**Schizosaccharomyces pombe mex67 (mRNA export factor mex67)**

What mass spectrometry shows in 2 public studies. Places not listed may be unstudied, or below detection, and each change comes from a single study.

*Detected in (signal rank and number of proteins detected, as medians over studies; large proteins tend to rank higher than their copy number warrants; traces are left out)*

• cultured cells — no. 1700 of 3600 (1 study)

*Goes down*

• Schizosaccharomyces pombe whole-cell lysates; phosphate-free medium for 8 h vs before starvation: 1.4x
• Schizosaccharomyces pombe whole-cell lysates; phosphate-free medium for 12 h vs before starvation: 1.5x
• Schizosaccharomyces pombe whole-cell lysates; phosphate-free medium for 24 h vs before starvation: 1.7x